Oryza sativa Os09g0455900 (Os09g0455900 protein)

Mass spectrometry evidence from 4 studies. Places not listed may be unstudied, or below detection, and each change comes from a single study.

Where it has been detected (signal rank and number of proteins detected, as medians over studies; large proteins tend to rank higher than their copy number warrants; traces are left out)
leaf	no. 3000 of 7500 (3 studies, 2600 to 3300)
shoot (Oryza sativa with Rhizoctonia solani)	no. 2700 of 4300 (1 study)
shoot	no. 2800 of 4300 (1 study)